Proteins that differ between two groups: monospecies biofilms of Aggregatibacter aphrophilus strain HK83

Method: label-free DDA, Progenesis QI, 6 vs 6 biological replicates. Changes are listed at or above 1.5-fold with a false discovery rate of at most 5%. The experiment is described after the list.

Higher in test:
  DOL88_00075 NLPC_P60 domain-containing protein [A0A3S4TR89] — 9.2×, 6/6 agree, q=0.001
  DOL88_09420 Uncharacterized protein [A0A3M6NQY6] — 3.3×, 6/6 agree, q=0.0001
  NCTC5906_01722 Toxin VasX N-terminal region domain-containing protein [A0A448FAA1] — 3×, 6/6 agree, q=0.005
  DOL88_00860 Uncharacterized protein [A0A3M6PNP8] — 2.8×, 6/6 agree, q=0.02
  spr Endopeptidase [A0A0K1N4S5] — 2.5×, 6/6 agree, q=0.03
  nrfC Cytochrome c nitrite reductase Fe-S protein [A0A3M6NLT3] — 2.5×, 6/6 agree, q=0.03
  hycG Hydrogenase-3 component G [A0A0K1N4I1] — 2×, 6/6 agree, q=0.03
  sdcS_1 Na(+)/dicarboxylate symporter [A0A336N7B9] — 1.9×, 6/6 agree, q=0.04
  nuoI NADH-quinone oxidoreductase subunit I [A0A336N461] — 1.9×, 6/6 agree, q=0.04
  puuB Gamma-glutamylputrescine oxidoreductase [A0A336N9H3] — 1.9×, 6/6 agree, q=0.03
  lpxC UDP-3-O-acyl-N-acetylglucosamine deacetylase [A0A369ZEN6] — 1.8×, 6/6 agree, q=0.02
  DPV99_11030 Hydrogenase 4 subunit B [A0A369Z7R3] — 1.8×, 6/6 agree, q=0.03
  uvrC UvrABC system protein C [A0A336N6E0] — 1.7×, 6/6 agree, q=0.04
  rimO Ribosomal protein S12 methylthiotransferase RimO [A0A369Z483] — 1.7×, 6/6 agree, q=0.03
  DOL88_06650 Recombinase [A0A336N825] — 1.7×, 6/6 agree, q=0.04
  DOL88_03975 TlpA family protein disulfide reductase [A0A3M6PCY2] — 1.5×, 6/6 agree, q=0.04
  rsmA Ribosomal RNA small subunit methyltransferase A [A0A3S4RHR4] — 1.5×, 6/6 agree, q=0.04

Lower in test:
  hcpA Secreted protein hcp [A0A0K1N0I1] — 490×, 6/6 agree, q=0.0007
  yddA_1 CDS102 [A0A336N3Z5] — 52×, 6/6 agree, q=0.0001
  DOL88_09340 YcgL domain-containing protein DOL88_09340 [A0A3M6NR18] — 4.3×, 5/5 agree, q=0.04
  DOL88_07285 ATP-sulfurylase small subunit [A0A3M6P279] — 3.5×, 6/6 agree, q=0.04
  DPV99_06880 Type II/IV secretion system protein [A0A369ZBH8] — 3×, 6/6 agree, q=0.05
  DOL88_03240 Metalloprotease PmbA [A0A3M6PFF8] — 2.5×, 6/6 agree, q=0.002
  DOL88_02410 Tautomerase [A0A0K1N104] — 1.9×, 6/6 agree, q=0.04
  rlmB 23S rRNA (guanosine-2'-O-)-methyltransferase RlmB [A0A336N7J3] — 1.9×, 6/6 agree, q=0.03
  DOL88_10270 Lipoprotein [A0A336N6P8] — 1.9×, 6/6 agree, q=0.03
  clpB Chaperone protein ClpB [A0A3M6NQW8] — 1.9×, 6/6 agree, q=0.01
  DOL88_05660 TbpB_B_D domain-containing protein [A0A3M6P5K2] — 1.9×, 6/6 agree, q=0.03
  DPV99_08815 Uncharacterized protein [A0A369Z7A8] — 1.7×, 6/6 agree, q=0.01
  NCTC5906_00823 Type IV secretion system protein virB11 [A0A3S4Q4N2] — 1.7×, 6/6 agree, q=0.04
  fumC Fumarate hydratase class II [A0A336N1W3] — 1.7×, 6/6 agree, q=0.03
  trpR Trp operon repressor homolog [A0A448FBR6] — 1.6×, 6/6 agree, q=0.03
  idhA Inositol 2-dehydrogenase [A0A0K1N5Z4] — 1.6×, 6/6 agree, q=0.04

The two groups: hcp mutant vs wild type, strain HK83. Aggregatibacter aphrophilus uses a type VI secretion system (T6SS) to kill competing bacteria, including its close relative Aggregatibacter actinomycetemcomitans. Hcp is the tube protein of this machine and is required for its function. Here the hcp gene of strain HK83 was replaced with a kanamycin resistance cassette, and the mutant was compared with its parent, both grown alone as biofilms.

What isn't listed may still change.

Hcp itself falls by far the most, as expected for the gene replacement, while most other proteins change little. Among the increases are a protein with a VasX toxin domain, a known class of T6SS effector, and an NlpC/P60-domain protein of the cell-wall hydrolase family, which hints at feedback on effector production when the tube is missing. Because the cassette was inserted in place of hcp, effects on neighbouring genes cannot be excluded.